Title: RPRD2 Regulation of nuclear pre-mRNA domain-containing protein 2, Homo sapiens (entries 1 to 246 of 740)

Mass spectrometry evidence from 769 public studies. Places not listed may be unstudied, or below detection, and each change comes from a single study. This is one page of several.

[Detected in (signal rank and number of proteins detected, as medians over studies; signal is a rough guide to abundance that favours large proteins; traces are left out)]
* NCI-H929 cells  rank 360 of 8500 (1 study)
* CuFi-5 cells  rank 330 of 3700 (1 study)
* kidney organoids  rank 340 of 3500 (1 study)
* QH cells  rank 390 of 3500 (1 study)
* JJN-3 cells  rank 620 of 8400 (1 study)
* D283 Med cells  rank 730 of 9600 (1 study)
* CD8+ CAR-T cells  rank 800 of 6400 (1 study)
* NALM-6 cells  rank 960 of 8100 (1 study)
* TT cells  rank 1000 of 8100 (1 study)
* LM2 cells  rank 1000 of 7400 (1 study)
* iPSC-derived neuronal cells  rank 1100 of 7600 (1 study)
* T-ALL cells  rank 1100 of 7500 (1 study)
* TIG-3 cells  rank 1100 of 6700 (1 study)
* COR-L24 cells  rank 1200 of 8500 (1 study)
* OPM-2 cells  rank 1200 of 8100 (1 study)
* RC-K8 cells  rank 1200 of 7800 (1 study)
* RPMI-8226 cells  rank 1100 of 6200 (2 studies, 770 to 1500)
* cancer cell lines  rank 1200 of 6900 (2 studies, 1100 to 1300)
* KYSE-270 cells  rank 1300 of 8300 (1 study)
* LP-1 cells  rank 1300 of 8100 (1 study)
* WaGa cells (Homo sapiens with Merkel cell polyomavirus)  rank 960 of 4200 (1 study)
* KBM-7 cells  rank 1300 of 7500 (1 study)
* osteosarcoma cells  rank 1300 of 7100 (1 study)
* iPSC-derived neural cells  rank 1400 of 8300 (1 study)
* CD34+ hematopoietic stem/progenitor cells  rank 1300 of 7000 (1 study)
* embryoid bodies  rank 1300 of 7200 (1 study)
* NCI-H1568 cells  rank 1300 of 7200 (1 study)
* cultured breast cell line  rank 1300 of 6900 (1 study)
* 1411H cells  rank 730 of 2100 (1 study)
* VM-Cub-1 cells  rank 790 of 2400 (1 study)
* trophectoderm-like cells  rank 1500 of 8600 (1 study)
* NB1 cells  rank 1500 of 8300 (2 studies, 880 to 2100)
* SCC13 cells  rank 1100 of 4400 (1 study)
* 1321N1 cells  rank 1700 of 11000 (1 study)
* ovarian clear cell carcinoma cells  rank 1300 of 6100 (1 study)
* iPSC-derived retinal pigment epithelium  rank 1500 of 7600 (1 study)
* Mast97 cells  rank 1600 of 8700 (1 study)
* SU.86.86 cells  rank 1500 of 7900 (1 study)
* MAST109 cells  rank 1600 of 8700 (1 study)
* Ewing sarcoma xenograft tumors (Homo sapiens with Mus musculus)  rank 1300 of 5600 (1 study)
* HLE-B3 cells  rank 1200 of 4600 (1 study)
* SK-N-BE(2) cells (Homo sapiens with Human alphaherpesvirus 3)  rank 1300 of 5600 (1 study)
* GSC456 glioblastoma stem cells  rank 1500 of 7000 (1 study)
* fibroblasts (Homo sapiens with human cytomegalovirus)  rank 1500 of 6600 (1 study)
* spleen  rank 1000 of 3200 (1 study)
* GP2d cells  rank 1400 of 6200 (1 study)
* BT-20 cells  rank 1600 of 8100 (1 study)
* LNCaP AI cells  rank 1500 of 6700 (1 study)
* cervical squamous cell carcinoma cells  rank 1500 of 6300 (1 study)
* Merkel cell carcinoma xenograft tumor (Homo sapiens with Mus musculus)  rank 2000 of 11000 (1 study)
* fibroblasts (Homo sapiens with Human betaherpesvirus 5)  rank 1600 of 6900 (1 study)
* MEL202 R625G-DEG cells  rank 1700 of 7900 (1 study)
* MDA-MB-468 cells  rank 1600 of 6700 (3 studies, 1000 to 1700)
* Huh7 cells (Homo sapiens with Severe acute respiratory syndrome coronavirus 2)  rank 1700 of 7600 (1 study)
* BT-549 cells  rank 1600 of 7000 (3 studies, 1600 to 3500)
* prostate tumor orthograft (Homo sapiens with Mus musculus)  rank 1100 of 3000 (1 study)
* KCNR cells  rank 1900 of 8700 (1 study)
* LM3 cells  rank 1500 of 5300 (1 study)
* embryonic stem cells  rank 1700 of 7100 (6 studies, 1200 to 4000)
* HBLAK cells  rank 1000 of 2400 (1 study)
* 293T cells (Homo sapiens with Severe acute respiratory syndrome coronavirus 2)  rank 1800 of 7600 (1 study)
* 293T cells  rank 1800 of 7600 (1 study)
* PeTa cells  rank 1300 of 3700 (1 study)
* A549 cells (Homo sapiens with Simian adenovirus Y25 with Severe acute respiratory syndrome coronavirus 2)  rank 1700 of 6400 (1 study)
* HCCLM3 cells  rank 1600 of 5800 (1 study)
* HT-1080 cells  rank 1900 of 8200 (3 studies, 220 to 2000)
* U1 cells (Homo sapiens with Human immunodeficiency virus 1)  rank 1700 of 6400 (1 study)
* ARPE-19 cells  rank 1900 of 8300 (1 study)
* neuroblastoma cells  rank 1300 of 3800 (1 study)
* tumor  rank 1700 of 6200 (1 study)
* MCF7-TR cells  rank 770 of 1300 (1 study)
* SaOS-2 cells  rank 1600 of 5400 (2 studies, 940 to 2200)
* KM12L4a cells  rank 1600 of 5600 (1 study)
* OCI-Ly1 cells  rank 2000 of 7900 (1 study)
* giant cell tumor of bone cells  rank 1800 of 7000 (1 study)
* MD55A3 cells  rank 1900 of 7700 (1 study)
* RS4;11 cells  rank 1700 of 5800 (1 study)
* PLB-985 cells  rank 1700 of 5900 (1 study)
* Huh7 cells (Homo sapiens with SARS coronavirus)  rank 1800 of 6500 (1 study)
* SW480 and SW620 cells  rank 1400 of 3700 (1 study)
* NBL-S cells  rank 1400 of 3900 (1 study)
* SCaBER cells  rank 1700 of 5400 (1 study)
* HFFF-TERT fibroblasts (Homo sapiens with human cytomegalovirus)  rank 1700 of 5800 (1 study)
* DKFZ-BT40 cells  rank 1700 of 5600 (1 study)
* HaCaT cells (Homo sapiens with Human alphaherpesvirus 1)  rank 1700 of 5800 (1 study)
* HFFF-TERT fibroblasts (Homo sapiens with Human betaherpesvirus 5)  rank 1900 of 7000 (2 studies, 1800 to 2100)
* SKM-1 cells  rank 1800 of 6000 (1 study)
* PL-21 cells  rank 1700 of 5700 (1 study)
* SK-N-BE(2) cells  rank 1900 of 6600 (2 studies, 1200 to 2600)
* UT-7 cells  rank 1800 of 5900 (1 study)
* induced pluripotent stem cells  rank 2000 of 7700 (15 studies, middle half 1800 to 2600)
* OCI-AML5 cells  rank 1800 of 5900 (1 study)
* DKFZ-BT66 cells  rank 1800 of 5700 (1 study)
* LS180 cells  rank 2400 of 11000 (1 study)
* SNU-C5 cells (Homo sapiens with Escherichia coli)  rank 2200 of 9100 (1 study)
* MCF7 and T47D cells  rank 2000 of 7400 (1 study)
* HUVEC-CS cells  rank 1800 of 5900 (1 study)
* JeKo-1 cells  rank 1800 of 5500 (1 study)
* NT2-D1 cells  rank 1700 of 4800 (1 study)
* glioblastoma cells  rank 2000 of 7200 (3 studies, 1700 to 4400)
* SUM159PT cells  rank 1900 of 6400 (3 studies, 1400 to 3400)
* RERF-LC-KJ cells  rank 1400 of 3300 (1 study)
* urothelial cells  rank 2100 of 7500 (1 study)
* Huh7 cells (Homo sapiens with MERS coronavirus)  rank 2000 of 6900 (1 study)
* T24 cells  rank 1800 of 5700 (3 studies, 1600 to 2900)
* urothelial cells (Homo sapiens with BK polyomavirus)  rank 2100 of 7500 (1 study)
* peripheral blood leukocytes  rank 1600 of 4100 (1 study)
* 451Lu cells  rank 1500 of 4000 (1 study)
* NT2 cells  rank 1900 of 6100 (2 studies, 1100 to 2700)
* MCF-7 cells  rank 1900 of 6100 (22 studies, middle half 1300 to 2400)
* pancreatic cancer cell lines  rank 1400 of 3500 (1 study)
* SH-SY5Y cells  rank 2100 of 7500 (12 studies, middle half 1800 to 2600)
* 22Rv1 cells  rank 1800 of 5200 (7 studies, 1100 to 3800)
* SK-MEL-28 cells  rank 2600 of 11000 (1 study)
* renal proximal tubular epithelial cells (Homo sapiens with BK polyomavirus)  rank 2100 of 7500 (1 study)
* MKL-1 cells (Homo sapiens with Merkel cell polyomavirus)  rank 1500 of 3900 (1 study)
* HEK293T cells (Homo sapiens with Severe acute respiratory syndrome coronavirus 2)  rank 1800 of 5200 (1 study)
* pancreatic cancer cells  rank 2000 of 6300 (3 studies, 1300 to 3500)
* medulloblastoma  rank 2200 of 7700 (2 studies, 1700 to 2700)
* hESC-derived organoids  rank 2100 of 7200 (1 study)
* Hep3B2.1-7 cells  rank 2000 of 6600 (1 study)
* HAP1 cells  rank 2100 of 7100 (11 studies, middle half 1400 to 2900)
* A673 cells  rank 2000 of 5900 (2 studies, 790 to 3100)
* renal proximal tubular epithelial cells  rank 2200 of 7500 (1 study)
* A375 cells  rank 2000 of 6000 (13 studies, middle half 1600 to 2300)
* SNU-C5 cells  rank 2300 of 8000 (1 study)
* SW1710 cells  rank 1300 of 2500 (1 study)
* CD4+ T cells  rank 2300 of 7700 (2 studies, 1900 to 2700)
* bone marrow mesenchymal stem cells  rank 2200 of 7100 (1 study)
* acute myeloid leukemia cells  rank 1700 of 4300 (1 study)
* lentoid bodies  rank 2500 of 8700 (1 study)
* MOLT-4 cells  rank 2000 of 5600 (2 studies, 1400 to 2500)
* SIG-M5 cells  rank 2000 of 5800 (1 study)
* 1BR3-hTERT cells  rank 2300 of 7400 (1 study)
* memory T cells  rank 2000 of 5500 (1 study)
* HEK293T cells  rank 2000 of 5600 (39 studies, middle half 1600 to 2400)
* OE33 cells  rank 1800 of 4600 (2 studies, 430 to 3200)
* A375R cells  rank 2000 of 5600 (1 study)
* BeWo b30 cells  rank 1700 of 4000 (1 study)
* OV231 cells  rank 2300 of 7200 (1 study)
* diffuse intrinsic pontine glioma cells  rank 1400 of 2600 (1 study)
* Flp-In T-REx 293 cells  rank 2500 of 8300 (1 study)
* MM6 cells  rank 2100 of 5900 (1 study)
* OVCAR-3 cells  rank 2600 of 8700 (2 studies, 2400 to 2700)
* DU145 cells  rank 2200 of 6200 (2 studies, 2000 to 2300)
* Panc 10.05 cells  rank 2000 of 5500 (1 study)
* THP-1 cells  rank 2100 of 5900 (13 studies, middle half 1900 to 2500)
* pericytes (Homo sapiens with Human immunodeficiency virus 1 with Severe acute respiratory syndrome coronavirus 2)  rank 2200 of 6500 (1 study)
* HaCaT cells  rank 2300 of 7100 (4 studies, 1800 to 2800)
* Kasumi-1 cells  rank 2000 of 5000 (2 studies, 1500 to 2400)
* Hs 578T cells  rank 2100 of 5600 (2 studies, 1300 to 2900)
* induced hepatocytes  rank 2100 of 5900 (1 study)
* U937 cells  rank 2100 of 5800 (5 studies, 1200 to 2200)
* THP-1 macrophages (Homo sapiens with Vaccinia virus)  rank 2400 of 7200 (1 study)
* dermal fibroblasts  rank 2100 of 5900 (3 studies, 1700 to 5300)
* peripheral blood leukemia cells  rank 2100 of 5600 (3 studies, 2000 to 2500)
* RKO cells  rank 2200 of 5900 (7 studies, 1300 to 3900)
* naive T cells  rank 2100 of 5400 (1 study)
* A549 cells (Homo sapiens with Human adenovirus C serotype 5)  rank 2100 of 5600 (1 study)
* pericytes (Homo sapiens with Severe acute respiratory syndrome coronavirus 2)  rank 2300 of 6500 (1 study)
* EOL-1 cells  rank 2200 of 5900 (1 study)
* colorectal cancer organoids  rank 2300 of 6300 (2 studies, 1800 to 2800)
* gastric cancer cell lines  rank 2500 of 7500 (1 study)
* A549-hACE2 cells  rank 2300 of 6700 (1 study)
* Mono-Mac-6 cells  rank 2200 of 6000 (1 study)
* Flp-In 293 cells  rank 2500 of 7700 (1 study)
* ME-1 cells  rank 2200 of 5800 (1 study)
* AsPC-1 cells  rank 2100 of 5300 (2 studies, 2000 to 2200)
* OCI-AML2 cells  rank 2200 of 6100 (1 study)
* VCaP cells  rank 2300 of 6300 (2 studies, 1700 to 2800)
* LOUCY cells  rank 1700 of 3600 (1 study)
* fibroblasts (Homo sapiens with Murine respirovirus)  rank 2500 of 7300 (1 study)
* MM.1S cells  rank 2200 of 5600 (8 studies, middle half 1500 to 2400)
* A549 cells (Homo sapiens with Influenza A virus)  rank 2400 of 7100 (4 studies, 2000 to 2900)
* peripheral blood mononuclear cells  rank 2300 of 6100 (4 studies, 740 to 4300)
* cardiac organoids  rank 2000 of 5000 (2 studies, 720 to 3400)
* A549-hACE2 cells (Homo sapiens with Severe acute respiratory syndrome coronavirus 2)  rank 2400 of 6700 (1 study)
* AMO-1 cells  rank 1800 of 3900 (2 studies, 1500 to 2200)
* BT-474 cells  rank 2200 of 5800 (4 studies, 1400 to 3800)
* Huh7 cells  rank 2500 of 7500 (8 studies, middle half 1700 to 3100)
* K029A cells  rank 2400 of 6600 (1 study)
* regulatory T cells  rank 1600 of 3100 (1 study)
* Ramos cells  rank 2200 of 5500 (4 studies, 1600 to 4400)
* N/TERT-1 keratinocytes  rank 2400 of 6900 (1 study)
* medulloblastoma tumor  rank 2700 of 8300 (1 study)
* CD4+CCR6+ T cells  rank 2100 of 5000 (1 study)
* Jurkat cells  rank 2400 of 6300 (16 studies, middle half 1500 to 3000)
* HL-60 cells  rank 2200 of 5700 (3 studies, 1400 to 3100)
* SEM cells  rank 2700 of 8100 (1 study)
* THP-1 cells (Homo sapiens with Semliki Forest virus)  rank 2100 of 4900 (1 study)
* osteoblasts  rank 2500 of 7100 (1 study)
* mesenchymal stem cells  rank 2500 of 6900 (2 studies, 2200 to 2800)
* cortical organoids  rank 2100 of 4900 (3 studies, 2000 to 3100)
* monocytes  rank 1900 of 3900 (1 study)
* T-REx-293 cells  rank 2500 of 7100 (2 studies, 2000 to 3100)
* HEL92.1.7 cells  rank 2300 of 5800 (1 study)
* CD3+ T cells  rank 1700 of 3100 (1 study)
* C-28/I2 cells  rank 1900 of 3800 (1 study)
* MIA PaCa-2 cells  rank 2400 of 6100 (5 studies, 1800 to 3500)
* motor cortex  rank 1700 of 3000 (1 study)
* KM12 cells  rank 2200 of 5500 (2 studies, 1600 to 2900)
* NCI-H660 cells  rank 3000 of 9500 (1 study)
* conventional CD4+ T cells  rank 1700 of 3000 (1 study)
* DAOY cells  rank 2300 of 5900 (2 studies, 1700 to 3000)
* fibroblasts  rank 2600 of 7300 (3 studies, 2500 to 3500)
* HPB-ALL cells  rank 1700 of 3200 (1 study)
* Calu-3 cells (Homo sapiens with Severe acute respiratory syndrome coronavirus 2)  rank 2600 of 7400 (3 studies, 2500 to 3500)
* SF188 cells  rank 1600 of 2800 (1 study)
* A2780 cells  rank 2400 of 6100 (4 studies, 550 to 2900)
* peripheral blood AML blasts  rank 2300 of 5500 (1 study)
* SNU-423 cells  rank 2500 of 6600 (1 study)
* ABC-1 cells  rank 1800 of 3300 (1 study)
* HCT116 cells  rank 2400 of 6100 (22 studies, middle half 2000 to 3100)
* HEK293 cells  rank 2600 of 6800 (37 studies, middle half 2000 to 3100)
* H4 cells  rank 2200 of 5100 (1 study)
* LN-229 cells  rank 1700 of 2900 (1 study)
* naive pluripotent stem cells  rank 2000 of 4300 (1 study)
* A549 cells (Homo sapiens with Influenza B virus)  rank 2300 of 5300 (1 study)
* MOLM-13 cells  rank 2400 of 5800 (3 studies, 2100 to 3400)
* mammary xenograft tumor (Homo sapiens with Mus musculus)  rank 2800 of 8100 (1 study)
* MNT-1 cells  rank 2400 of 5800 (2 studies, 1700 to 3100)
* LS1034 cells  rank 2800 of 7900 (1 study)
* HMC3 cells  rank 2800 of 8100 (2 studies, 2700 to 2900)
* SET-2 cells  rank 2400 of 5900 (1 study)
* Ewing sarcoma cells  rank 2700 of 7300 (1 study)
* CD34+ bone marrow cells  rank 2000 of 4100 (1 study)
* SD-1 cells  rank 2400 of 5700 (1 study)
* SW1990 cells  rank 2700 of 7000 (1 study)
* HFFF-TERT fibroblasts  rank 2700 of 6900 (2 studies, 2100 to 3200)
* HD-MB03 cells  rank 2100 of 4300 (2 studies, 2000 to 2200)
* MelJuSo cells  rank 2300 of 5000 (2 studies)
* AML blasts  rank 2400 of 5800 (2 studies, 2000 to 2900)
* hepatic progenitor cells  rank 1900 of 3400 (1 study)
* liver  rank 2700 of 7000 (3 studies, 2600 to 3100)
* testis  rank 2400 of 5700 (1 study)
* HSB-2 cells  rank 1900 of 3300 (1 study)
* foreskin fibroblasts  rank 2800 of 7200 (1 study)
* iPS cells  rank 2100 of 4300 (3 studies, 2000 to 3100)
* H441 cells  rank 2900 of 7700 (2 studies, 2600 to 3200)
* MCF10A cells  rank 2800 of 7200 (5 studies, 920 to 3800)
* A549 cells  rank 2600 of 6500 (22 studies, middle half 2400 to 3200)
* chronic lymphocytic leukemia cells  rank 2000 of 3800 (3 studies, 1500 to 2300)
* U2OS cells  rank 2700 of 7000 (10 studies, middle half 2000 to 3400)
* HPAC cells  rank 2600 of 6100 (1 study)
* HT-29 cells  rank 3000 of 8300 (4 studies, 1200 to 3500)
* A1847 cells  rank 2200 of 4400 (1 study)